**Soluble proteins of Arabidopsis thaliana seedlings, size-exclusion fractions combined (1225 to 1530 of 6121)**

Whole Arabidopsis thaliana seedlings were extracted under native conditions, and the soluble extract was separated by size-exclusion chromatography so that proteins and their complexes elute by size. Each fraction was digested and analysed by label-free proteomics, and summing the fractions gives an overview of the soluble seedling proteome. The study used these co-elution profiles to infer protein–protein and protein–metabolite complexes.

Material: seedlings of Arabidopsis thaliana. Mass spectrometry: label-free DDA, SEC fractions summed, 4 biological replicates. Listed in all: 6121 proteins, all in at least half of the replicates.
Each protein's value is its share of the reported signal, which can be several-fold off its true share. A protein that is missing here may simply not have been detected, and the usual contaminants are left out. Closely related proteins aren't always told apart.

| rank | gene | name | abundance (ppm) |
| --- | --- | --- | --- |
| 1225 | At3g15980 | Coatomer subunit beta'-3 | 100 |
| 1226 | At1g13930 | Nodulin-related protein 2 | 100 |
| 1227 | APS2 | ATP sulfurylase 2 | 100 |
| 1228 | RPL37AC | Large ribosomal subunit protein eL43y | 100 |
| 1229 | DCD | Bifunctional D-cysteine desulfhydrase/1-aminocyclopropane-1-carboxylate deaminase, mitochondrial | 100 |
| 1230 | GNAT8 | GCN5-related N-acetyltransferase 8 | 100 |
| 1231 | RBP45B | Polyadenylate-binding protein RBP45B | 100 |
| 1232 | CSY2 | Citrate synthase 2, peroxisomal | 100 |
| 1233 | AT3G12670.1 | CTP synthase family protein | 100 |
| 1234 | CAO | Signal recognition particle 43 kDa protein, chloroplastic | 100 |
| 1235 | BIG3 | Brefeldin A-inhibited guanine nucleotide-exchange protein 3 | 100 |
| 1236 | At2g37230 | Large ribosomal subunit protein mL102 (rPPR5) | 100 |
| 1237 | At4g39970 | Haloacid dehalogenase-like hydrolase domain-containing protein At4g39970 | 100 |
| 1238 | At5g22580 | Stress-response A/B barrel domain-containing protein At5g22580 | 100 |
| 1239 | CLMP1 | Protein CLMP1 | 100 |
| 1240 | At5g13560 | unknown protein | 100 |
| 1241 | AGAL1 | Alpha-galactosidase 1 | 100 |
| 1242 | FTSZ1 | Cell division protein FtsZ homolog 1, chloroplastic | 100 |
| 1243 | At2g24580 | Probable sarcosine oxidase | 100 |
| 1244 | CLPR1 | ATP-dependent Clp protease proteolytic subunit-related protein 1, chloroplastic | 100 |
| 1245 | FIB1 | rRNA 2'-O-methyltransferase fibrillarin 1 | 100 |
| 1246 | B''GAMMA | Probable serine/threonine protein phosphatase 2A regulatory subunit B''gamma | 100 |
| 1247 | CBSX2 | CBS domain-containing protein CBSX2, chloroplastic | 100 |
| 1248 | SDR4 | Short-chain dehydrogenase reductase 4 | 100 |
| 1249 | RPL31 | Large ribosomal subunit protein bL31c | 100 |
| 1250 | TUBA6 | Tubulin alpha-6 chain | 100 |
| 1251 | At2g29340 | Tropinone reductase homolog At2g29340 | 100 |
| 1252 | SYNO | Asparagine--tRNA ligase, chloroplastic/mitochondrial | 100 |
| 1253 | ADF4 | Actin-depolymerizing factor 4 | 100 |
| 1254 | AT2G45990 | unknown protein | 99 |
| 1255 | MKK2 | Mitogen-activated protein kinase kinase 2 | 99 |
| 1256 | UGT85A2 | UDP-glycosyltransferase 85A2 | 99 |
| 1257 | rpl22 | Large ribosomal subunit protein uL22c | 99 |
| 1258 | At1g50380 | Prolyl oligopeptidase family protein | 99 |
| 1259 | PME44 | Probable pectinesterase/pectinesterase inhibitor 44 | 99 |
| 1260 | FTSZ2-1 | Cell division protein FtsZ homolog 2-1, chloroplastic | 99 |
| 1261 | EIF(ISO)4G2 | Eukaryotic translation initiation factor isoform 4G-2 | 98 |
| 1262 | RFS6 | Probable galactinol--sucrose galactosyltransferase 6 | 98 |
| 1263 | MLP34 | MLP-like protein 34 | 98 |
| 1264 | RPS17 | Small ribosomal subunit protein uS17c | 97 |
| 1265 | PGDH2 | D-3-phosphoglycerate dehydrogenase 2, chloroplastic | 97 |
| 1266 | PDX11 | Pyridoxal 5'-phosphate synthase subunit PDX1.1 | 97 |
| 1267 | At1g31730 | AP-4 complex subunit epsilon | 97 |
| 1268 | UBC13 | Ubiquitin-conjugating enzyme E2 13 | 97 |
| 1269 | MTK | Methylthioribose kinase | 97 |
| 1270 | OPR1 | 12-oxophytodienoate reductase 1 | 97 |
| 1271 | ISPF | 2-C-methyl-D-erythritol 2,4-cyclodiphosphate synthase, chloroplastic | 97 |
| 1272 | AT4G09040 | RNA-binding (RRM/RBD/RNP motifs) family protein | 96 |
| 1273 | At2g35410 | RNA-binding (RRM/RBD/RNP motifs) family protein | 96 |
| 1274 | AT1G11930 | Predicted pyridoxal phosphate-dependent enzyme, YBL036C type | 96 |
| 1275 | SCPL35 | Serine carboxypeptidase-like 35 | 96 |
| 1276 | At4g29120 | Probable 3-hydroxyisobutyrate dehydrogenase-like 1, mitochondrial | 96 |
| 1277 | At1g63290 | Aldolase-type TIM barrel family protein | 96 |
| 1278 | At4g35850 | Pentatricopeptide repeat-containing protein At4g35850, mitochondrial | 96 |
| 1279 | PMK | Phosphomevalonate kinase, peroxisomal | 95 |
| 1280 | ASNAP2 | Alpha-soluble NSF attachment protein 2 | 95 |
| 1281 | At4g23730 | Galactose mutarotase-like superfamily protein | 95 |
| 1282 | At1g56580 | Protein of unknown function, DUF538 | 95 |
| 1283 | SECA1 | Protein translocase subunit SECA1, chloroplastic | 95 |
| 1284 | CP31B | RNA-binding protein CP31B, chloroplastic | 94 |
| 1285 | At5g61970 | signal recognition particle-related / SRP-related | 94 |
| 1286 | FPS1 | Farnesyl pyrophosphate synthase 1, mitochondrial | 94 |
| 1287 | At2g40660 | Nucleic acid-binding, OB-fold-like protein | 94 |
| 1288 | CDA1 | Cytidine deaminase 1 | 93 |
| 1289 | CHS | Chalcone synthase | 93 |
| 1290 | PAE3 | Pectin acetylesterase 3 | 93 |
| 1291 | GSTZ1 | Glutathione S-transferase Z1 | 92 |
| 1292 | LKHA4 | Leucine aminopeptidase | 92 |
| 1293 | At2g35810 | unknown protein | 92 |
| 1294 | RPL27AC | Large ribosomal subunit protein uL15x | 91 |
| 1295 | UMK1 | Probable UMP-CMP kinase 1 | 91 |
| 1296 | PAT1 | Anthranilate phosphoribosyltransferase, chloroplastic | 91 |
| 1297 | rpl20 | Large ribosomal subunit protein bL20c | 91 |
| 1298 | CLPR4 | ATP-dependent Clp protease proteolytic subunit-related protein 4, chloroplastic | 91 |
| 1299 | DEGP7 | Protease Do-like 7 | 91 |
| 1300 | MTN1 | 5'-methylthioadenosine nucleosidase | 91 |
| 1301 | BAM3 | Beta-amylase 3, chloroplastic | 91 |
| 1302 | PSA3 | Photosystem I assembly factor PSA3, chloroplastic | 91 |
| 1303 | APP2 | Aminopeptidase P2 | 91 |
| 1304 | At1g07080 | Thioredoxin superfamily protein | 91 |
| 1305 | AGD9 | Probable ADP-ribosylation factor GTPase-activating protein AGD9 | 91 |
| 1306 | FLA1 | Fasciclin-like arabinogalactan protein 1 | 90 |
| 1307 | PAP3 | Probable plastid-lipid-associated protein 3, chloroplastic | 90 |
| 1308 | At4g02580 | NADH dehydrogenase [ubiquinone] flavoprotein 2, mitochondrial | 90 |
| 1309 | AT1G03220.1 | Eukaryotic aspartyl protease family protein | 90 |
| 1310 | KDSA1 | 2-dehydro-3-deoxyphosphooctonate aldolase 1 | 90 |
| 1311 | RPS21B | Small ribosomal subunit protein eS21z | 90 |
| 1312 | AHASS2 | Acetolactate synthase small subunit 2, chloroplastic | 90 |
| 1313 | At1g19130 | RmlC-like jelly roll fold protein | 90 |
| 1314 | HSP70-2/HSP70-18 | Heat shock 70 kDa protein 2 | 89 |
| 1315 | At5g36230 | ARM repeat superfamily protein | 89 |
| 1316 | At3g05625 | Tetratricopeptide repeat (TPR)-like superfamily protein | 89 |
| 1317 | GYRA | DNA gyrase subunit A, chloroplastic/mitochondrial | 89 |
| 1318 | RD21B | Probable cysteine protease RD21B | 89 |
| 1319 | CP12-1 | Calvin cycle protein CP12-1, chloroplastic | 89 |
| 1320 | PSL5 | Probable glucan 1,3-alpha-glucosidase | 89 |
| 1321 | At5g11680 | FUNCTIONS IN: molecular_function unknown | 89 |
| 1322 | KAS2 | 3-oxoacyl-[acyl-carrier-protein] synthase II, chloroplastic | 89 |
| 1323 | CAD1 | Probable cinnamyl alcohol dehydrogenase 1 | 89 |
| 1324 | TIF3K1 | Eukaryotic translation initiation factor 3 subunit K | 89 |
| 1325 | At4g29680 | Alkaline-phosphatase-like family protein | 89 |
| 1326 | AT5G43960.1 | Nuclear transport factor 2 (NTF2) family protein with RNA binding (RRM-RBD-RNP motifs) domain | 89 |
| 1327 | At3g15610 | Transducin/WD40 repeat-like superfamily protein | 88 |
| 1328 | CCR1 | Cinnamoyl-CoA reductase 1 | 88 |
| 1329 | EFTS | Elongation factor Ts, mitochondrial | 88 |
| 1330 | OVA1 | Methionine--tRNA ligase, chloroplastic/mitochondrial | 88 |
| 1331 | TOL1 | TOM1-like protein 1 | 88 |
| 1332 | UBC27 | Ubiquitin-conjugating enzyme E2 27 | 88 |
| 1333 | MEFG2 | Elongation factor G-2, mitochondrial | 88 |
| 1334 | At5g24490 | 30S ribosomal protein, putative | 88 |
| 1335 | CPN10-1 | 10 kDa chaperonin 1, chloroplastic | 88 |
| 1336 | FAH | Fumarylacetoacetase | 88 |
| 1337 | AAO2 | Indole-3-acetaldehyde oxidase | 87 |
| 1338 | FLA13 | Fasciclin-like arabinogalactan protein 13 | 87 |
| 1339 | NUDT26 | Nudix hydrolase 26, chloroplastic | 87 |
| 1340 | CBSX1 | CBS domain-containing protein CBSX1, chloroplastic | 87 |
| 1341 | COAD | Phosphopantetheine adenylyltransferase | 87 |
| 1342 | HY5 | Transcription factor HY5 | 87 |
| 1343 | At1g28350 | Tyrosine--tRNA ligase 2, cytoplasmic | 87 |
| 1344 | CYCLASE1 | Cyclase-like protein 1 | 87 |
| 1345 | DOX1 | Alpha-dioxygenase 1 | 87 |
| 1346 | BOLA2 | Protein BOLA2 | 87 |
| 1347 | At3g45310 | Thiol protease aleurain-like | 87 |
| 1348 | At2g26780 | ARM repeat superfamily protein | 87 |
| 1349 | ARGAH1 | Arginase 1, mitochondrial | 86 |
| 1350 | AOC4 | Allene oxide cyclase 4, chloroplastic | 86 |
| 1351 | UVR8 | Ultraviolet-B receptor UVR8 | 86 |
| 1352 | AIM1 | Peroxisomal fatty acid beta-oxidation multifunctional protein AIM1 | 86 |
| 1353 | At3g12260 | NADH dehydrogenase [ubiquinone] 1 alpha subcomplex subunit 6 | 86 |
| 1354 | DHNAT1 | 1,4-dihydroxy-2-naphthoyl-CoA thioesterase 1 | 86 |
| 1355 | SDH5 | Succinate dehydrogenase subunit 5, mitochondrial | 86 |
| 1356 | At2g40290 | Eukaryotic translation initiation factor 2 subunit alpha homolog | 86 |
| 1357 | AHASS1 | Acetolactate synthase small subunit 1, chloroplastic | 86 |
| 1358 | DRP2A | Dynamin-2A | 85 |
| 1359 | SAD2 | Importin beta-like SAD2 | 85 |
| 1360 | SUFE1 | SufE-like protein 1, chloroplastic/mitochondrial | 85 |
| 1361 | YLS8 | Thioredoxin-like protein YLS8 | 85 |
| 1362 | BOB1 | Protein BOBBER 1 | 85 |
| 1363 | At1g07660 | Histone H4 | 85 |
| 1364 | CSN1 | COP9 signalosome complex subunit 1 | 85 |
| 1365 | ATHX | Thioredoxin X, chloroplastic | 84 |
| 1366 | CDKA-1 | Cyclin-dependent kinase A-1 | 84 |
| 1367 | BSL1 | Serine/threonine-protein phosphatase BSL1 | 84 |
| 1368 | At1g78850 | EP1-like glycoprotein 3 | 84 |
| 1369 | AKR2B | Ankyrin repeat domain-containing protein 2B | 84 |
| 1370 | EMB2768 | Tyrosine--tRNA ligase, chloroplastic/mitochondrial | 84 |
| 1371 | PYD3 | Beta-ureidopropionase | 84 |
| 1372 | PAT | Bifunctional aspartate aminotransferase and glutamate/aspartate-prephenate aminotransferase | 83 |
| 1373 | UGT88A1 | UDP-glycosyltransferase 88A1 | 83 |
| 1374 | PAE2 | Proteasome subunit alpha type-5-B | 83 |
| 1375 | NSP5 | Thiohydroximate-O-sulfate sulfur/sulfate-lyase (nitrile-forming) NSP5 | 83 |
| 1376 | IMPA4 | Importin subunit alpha-4 | 83 |
| 1377 | AT2G21620 | Adenine nucleotide alpha hydrolases-like superfamily protein | 83 |
| 1378 | At2g17340 | Damage-control phosphatase At2g17340 | 83 |
| 1379 | GDPDL3 | Glycerophosphodiester phosphodiesterase GDPDL3 | 83 |
| 1380 | At1g76810 | eukaryotic translation initiation factor 2 (eIF-2) family protein | 83 |
| 1381 | GSTU27 | Glutathione S-transferase U27 | 83 |
| 1382 | AT5G17530 | phosphoglucosamine mutase family protein | 82 |
| 1383 | PANK2 | Pantothenate kinase 2 | 82 |
| 1384 | G6PD1 | Glucose-6-phosphate 1-dehydrogenase 1, chloroplastic | 82 |
| 1385 | GRXS14 | Monothiol glutaredoxin-S14, chloroplastic | 82 |
| 1386 | QPT | Nicotinate-nucleotide pyrophosphorylase [carboxylating], chloroplastic | 81 |
| 1387 | TSA1 | TSK-associating protein 1 | 81 |
| 1388 | At4g29670 | Thioredoxin-like 2-2, chloroplastic | 81 |
| 1389 | AT5G48220 | Aldolase-type TIM barrel family protein | 81 |
| 1390 | PSAT2 | Phosphoserine aminotransferase 2, chloroplastic | 81 |
| 1391 | At2g46140 | Desiccation-related protein At2g46140 | 81 |
| 1392 | TAT | Tyrosine aminotransferase | 81 |
| 1393 | PRMT11 | Protein arginine N-methyltransferase 1.1 | 81 |
| 1394 | At1g04850 | ubiquitin-associated (UBA)/TS-N domain-containing protein | 81 |
| 1395 | At2g44790 | Uclacyanin-2 | 81 |
| 1396 | LEC | Lectin-like protein LEC | 81 |
| 1397 | AT3G55220.1 | Cleavage and polyadenylation specificity factor (CPSF) A subunit protein | 80 |
| 1398 | OVA5 | Lysine--tRNA ligase, chloroplastic/mitochondrial | 80 |
| 1399 | GGR | Heterodimeric geranylgeranyl pyrophosphate synthase small subunit, chloroplastic | 80 |
| 1400 | LEA14 | Probable desiccation-related protein LEA14 | 80 |
| 1401 | At5g16730 | WEB family protein At5g16730, chloroplastic | 80 |
| 1402 | AT1G36390.2 | Co-chaperone GrpE family protein | 80 |
| 1403 | RPL35A | Large ribosomal subunit protein uL29z | 80 |
| 1404 | RPS5B | Small ribosomal subunit protein uS7y | 79 |
| 1405 | VTC4 | Inositol-phosphate phosphatase | 79 |
| 1406 | AT3G07720.1 | Galactose oxidase/kelch repeat superfamily protein | 79 |
| 1407 | DAPB2 | 4-hydroxy-tetrahydrodipicolinate reductase 2, chloroplastic | 79 |
| 1408 | At5g61510 | GroES-like zinc-binding alcohol dehydrogenase family protein | 79 |
| 1409 | CCaP2 | Cytosolic calcium-binding protein 2 | 79 |
| 1410 | UEV1C | Ubiquitin-conjugating enzyme E2 variant 1C | 79 |
| 1411 | DJ1E | DJ-1 protein homolog E | 78 |
| 1412 | RPS16-1 | Small ribosomal subunit protein bS16cy | 78 |
| 1413 | MAP1B | Methionine aminopeptidase 1B, chloroplastic | 78 |
| 1414 | BETAA-AD | Beta-adaptin-like protein A | 78 |
| 1415 | CYSD2 | Bifunctional L-3-cyanoalanine synthase/cysteine synthase D2 | 78 |
| 1416 | RAD23D | Ubiquitin receptor RAD23d | 78 |
| 1417 | BIP2 | Heat shock 70 kDa protein BIP2 | 77 |
| 1418 | EMB1467 | NADH dehydrogenase [ubiquinone] iron-sulfur protein 1, mitochondrial | 77 |
| 1419 | PIP | Proline iminopeptidase | 77 |
| 1420 | PIN1 | Peptidyl-prolyl cis-trans isomerase Pin1 | 77 |
| 1421 | MPK3 | Mitogen-activated protein kinase 3 | 76 |
| 1422 | EIF2B | Eukaryotic translation initiation factor 2 subunit beta | 76 |
| 1423 | At1g66680 | S-adenosyl-L-methionine-dependent methyltransferases superfamily protein | 76 |
| 1424 | RABH1B | Ras-related protein RABH1b | 76 |
| 1425 | At4g10050 | esterase/lipase/thioesterase family protein | 76 |
| 1426 | IMDH2 | 3-isopropylmalate dehydrogenase 2, chloroplastic | 76 |
| 1427 | At5g59910/At2g28720 | Histone H2B.11 | 76 |
| 1428 | IGMT5 | Indole glucosinolate O-methyltransferase 5 | 76 |
| 1429 | NRPB1 | DNA-directed RNA polymerase II subunit RPB1 | 76 |
| 1430 | STR2 | Thiosulfate/3-mercaptopyruvate sulfurtransferase 2 | 76 |
| 1431 | At2g18990 | Thioredoxin domain-containing protein 9 homolog | 76 |
| 1432 | RFNR2 | Ferredoxin--NADP reductase, root isozyme 2, chloroplastic | 75 |
| 1433 | FMOGS-OX3 | Flavin-containing monooxygenase FMO GS-OX3 | 75 |
| 1434 | OMR1 | Threonine dehydratase biosynthetic, chloroplastic | 75 |
| 1435 | G6PD5 | Glucose-6-phosphate 1-dehydrogenase 5, cytoplasmic | 75 |
| 1436 | At5g02050 | Mitochondrial glycoprotein family protein | 75 |
| 1437 | AAO1 | Indole-3-acetaldehyde oxidase | 75 |
| 1438 | PAL3 | Phenylalanine ammonia-lyase 3 | 75 |
| 1439 | EBM | Mannosylglycoprotein endo-beta-mannosidase | 74 |
| 1440 | AP1M2 | AP-1 complex subunit mu-2 | 74 |
| 1441 | AT5G21060 | Glyceraldehyde-3-phosphate dehydrogenase-like family protein | 74 |
| 1442 | At4g29270 | HAD superfamily, subfamily IIIB acid phosphatase | 73 |
| 1443 | PAP2 | Probable plastid-lipid-associated protein 2, chloroplastic | 73 |
| 1444 | ILL4 | IAA-amino acid hydrolase ILR1-like 4 | 73 |
| 1445 | ABCI8 | Iron-sulfur cluster assembly SufBD family protein ABCI8, chloroplastic | 73 |
| 1446 | BCE2 | Lipoamide acyltransferase component of branched-chain alpha-keto acid dehydrogenase complex, mitochondrial | 73 |
| 1447 | SDH1-1 | Succinate dehydrogenase [ubiquinone] flavoprotein subunit 1, mitochondrial | 73 |
| 1448 | TIP41L | TIP41-like protein | 73 |
| 1449 | At5g66720 | Probable protein phosphatase 2C 80 | 73 |
| 1450 | AT2G21385 | unknown protein | 73 |
| 1451 | At4g01037 | Protein WHAT'S THIS FACTOR 1 homolog, chloroplastic | 73 |
| 1452 | rps14 | Small ribosomal subunit protein uS14c | 72 |
| 1453 | MAP65-1 | 65-kDa microtubule-associated protein 1 | 72 |
| 1454 | PDX12 | Pyridoxal 5'-phosphate synthase-like subunit PDX1.2 | 72 |
| 1455 | DDI1 | Protein DNA-DAMAGE INDUCIBLE 1 | 72 |
| 1456 | At3g07470 | Protein of unknown function, DUF538 | 72 |
| 1457 | RPP1A | Large ribosomal subunit protein P1w | 72 |
| 1458 | PUR2 | Phosphoribosylamine--glycine ligase, chloroplastic | 72 |
| 1459 | CML14 | Probable calcium-binding protein CML14 | 72 |
| 1460 | KING1 | SNF1-related protein kinase regulatory subunit gamma-1 | 72 |
| 1461 | At1g52670 | Single hybrid motif superfamily protein | 72 |
| 1462 | AXR1 | NEDD8-activating enzyme E1 regulatory subunit AXR1 | 72 |
| 1463 | GC5 | Golgin candidate 5 | 72 |
| 1464 | CYTB5-E | Cytochrome b5 isoform E | 71 |
| 1465 | PIRL9 | Plant intracellular Ras-group-related LRR protein 9 | 71 |
| 1466 | At1g24050 | RNA-processing, Lsm domain | 71 |
| 1467 | FKBP16-1 | Peptidyl-prolyl cis-trans isomerase FKBP16-1, chloroplastic | 71 |
| 1468 | DJ1F | DJ-1 protein homolog F | 71 |
| 1469 | CLPP3 | ATP-dependent Clp protease proteolytic subunit 3, chloroplastic | 71 |
| 1470 | At1g26460 | Pentatricopeptide repeat-containing protein At1g26460, mitochondrial | 71 |
| 1471 | At5g10460 | Haloacid dehalogenase-like hydrolase (HAD) superfamily protein | 71 |
| 1472 | FER4 | Ferritin-4, chloroplastic | 70 |
| 1473 | PATL3 | Patellin-3 | 70 |
| 1474 | SBT1.4 | Subtilisin-like protease SBT1.4 | 70 |
| 1475 | RCCR | Red chlorophyll catabolite reductase, chloroplastic | 70 |
| 1476 | UCH3 | Ubiquitin carboxyl-terminal hydrolase 3 | 70 |
| 1477 | VPS53 | Vacuolar protein sorting-associated protein 53 A | 70 |
| 1478 | GLX2-4 | Probable hydroxyacylglutathione hydrolase 2, chloroplastic | 70 |
| 1479 | RPL18 | Large ribosomal subunit protein uL18c | 70 |
| 1480 | At5g48960 | HAD-superfamily hydrolase, subfamily IG, 5-nucleotidase | 70 |
| 1481 | LTD | Protein LHCP TRANSLOCATION DEFECT | 70 |
| 1482 | At4g28440 | Uncharacterized protein At4g28440 | 70 |
| 1483 | DPE1 | 4-alpha-glucanotransferase DPE1, chloroplastic/amyloplastic | 70 |
| 1484 | At4g22300 | Probable carboxylesterase SOBER1-like | 70 |
| 1485 | ACBP4 | Acyl-CoA-binding domain-containing protein 4 | 70 |
| 1486 | At3g04780 | PITH domain-containing protein At3g04780 | 69 |
| 1487 | SKL2 | Probable inactive shikimate kinase like 2, chloroplastic | 69 |
| 1488 | PRS5 | Ribose-phosphate pyrophosphokinase 5, chloroplastic | 69 |
| 1489 | OVA7 | Serine--tRNA ligase, chloroplastic/mitochondrial | 69 |
| 1490 | At5g20400 | 2-oxoglutarate (2OG) and Fe(II)-dependent oxygenase superfamily protein | 69 |
| 1491 | CML27 | Probable calcium-binding protein CML27 | 69 |
| 1492 | At2g36145 | unknown protein | 69 |
| 1493 | GRXS17 | Monothiol glutaredoxin-S17 | 69 |
| 1494 | AIG2C | Protein AIG2 C | 69 |
| 1495 | ACP2 | Acyl carrier protein 2, chloroplastic | 69 |
| 1496 | GSTT1 | Glutathione S-transferase T1 | 69 |
| 1497 | NTF2 | Nuclear transport factor 2 | 69 |
| 1498 | SPR1 | Protein SPIRAL1 | 69 |
| 1499 | AT4G18810 | NAD(P)-binding Rossmann-fold superfamily protein | 69 |
| 1500 | RPL7AB | Large ribosomal subunit protein eL8y | 69 |
| 1501 | GATA | Glutamyl-tRNA(Gln) amidotransferase subunit A, chloroplastic/mitochondrial | 69 |
| 1502 | PFP-ALPHA2 | Pyrophosphate--fructose 6-phosphate 1-phosphotransferase subunit alpha 2 | 68 |
| 1503 | AT5G19140 | Aluminium induced protein with YGL and LRDR motifs | 68 |
| 1504 | INVE | Alkaline/neutral invertase E, chloroplastic | 68 |
| 1505 | At5g24460 | unknown protein | 68 |
| 1506 | TGG4 | Myrosinase 4 | 68 |
| 1507 | At2g25970 | KH domain-containing protein | 68 |
| 1508 | CRD | 12S seed storage protein CRD | 68 |
| 1509 | PBD1 | Proteasome subunit beta type-2-A | 67 |
| 1510 | EIF(ISO)4E | Eukaryotic translation initiation factor isoform 4E | 67 |
| 1511 | At5g66550 | Maf-like protein | 67 |
| 1512 | At1g55090 | Glutamine-dependent NAD(+) synthetase | 67 |
| 1513 | RP1 | Pyruvate, phosphate dikinase regulatory protein 1, chloroplastic | 67 |
| 1514 | RIBA1 | Bifunctional riboflavin biosynthesis protein RIBA 1, chloroplastic | 67 |
| 1515 | At1g03030 | P-loop containing nucleoside triphosphate hydrolases superfamily protein | 67 |
| 1516 | At3g01520 | Universal stress protein A-like protein | 67 |
| 1517 | DRG1 | Developmentally-regulated G-protein 1 | 67 |
| 1518 | At2g47970 | NPL4-like protein 2 | 67 |
| 1519 | REC2 | Protein REDUCED CHLOROPLAST COVERAGE 2 | 67 |
| 1520 | At5g06060 | Tropinone reductase homolog At5g06060 | 67 |
| 1521 | RACK1C | Small ribosomal subunit protein RACK1x | 67 |
| 1522 | At5g37475 | Translation initiation factor eIF3 subunit | 67 |
| 1523 | At3g59980 | Nucleic acid-binding, OB-fold-like protein | 67 |
| 1524 | RPS20B | Small ribosomal subunit protein uS10y | 67 |
| 1525 | SKL1 | Probable inactive shikimate kinase like 1, chloroplastic | 66 |
| 1526 | VIPP1 | Membrane-associated protein VIPP1, chloroplastic | 66 |
| 1527 | EIF6-2 | Eukaryotic translation initiation factor 6-2 | 66 |
| 1528 | TFCA | Tubulin-folding cofactor A | 66 |
| 1529 | TTM3 | Triphosphate tunnel metalloenzyme 3 | 66 |
| 1530 | DSK2A | Ubiquitin domain-containing protein DSK2a | 66 |